Kif21b, Kinesin-like protein KIF21B, Rattus norvegicus [F1M5N7]

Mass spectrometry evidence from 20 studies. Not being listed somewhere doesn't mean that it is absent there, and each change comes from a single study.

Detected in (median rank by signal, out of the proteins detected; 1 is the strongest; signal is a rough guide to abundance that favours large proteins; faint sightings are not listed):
• lateral septum — rank 700 of 3800 (1 study)
• frontal cortex — rank 1100 of 6700 (1 study)
• brain — rank 770 of 2800 (3 studies, 460 to 1800)
• cortical neurons — rank 940 of 3300 (2 studies, 840 to 1000)
• spinal cord — rank 1200 of 5500 (4 studies, 1200 to 3500)
• cerebral cortex — rank 1400 of 3900 (1 study)
• hippocampus — rank 2300 of 8000 (3 studies, 1600 to 2900)
• medial prefrontal cortex — rank 2500 of 4500 (1 study)
• heart primordium — rank 4600 of 7200 (1 study)

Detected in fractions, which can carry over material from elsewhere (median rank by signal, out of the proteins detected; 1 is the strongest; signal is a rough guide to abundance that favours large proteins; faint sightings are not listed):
• cultured neurons, membranes — rank 230 of 2300 (1 study)
• frontal cortex, synaptosomes — rank 1300 of 6700 (1 study)

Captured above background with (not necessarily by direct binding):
• wild-type 14-3-3 pull-down vs K49E mutant 14-3-3 pull-down, both with vehicle, in GST-14-3-3 epsilon pull-downs from cortical neuron lysate of embryonic rats: quantified only in WT vehicle (n=3)

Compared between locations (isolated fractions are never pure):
• testis vs liver, both fresh frozen, in Rattus norvegicus: 1.7× higher (n=4)

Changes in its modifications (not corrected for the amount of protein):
• S1266 phosphorylation (F1M5N7): hyperosmotic stress vs untreated, in differentiated rat L6 myotubes: 5.8× lower (n=3)
• S1269 phosphorylation (F1M5N7): hyperosmotic stress vs untreated, in differentiated rat L6 myotubes: 5.8× lower (n=3)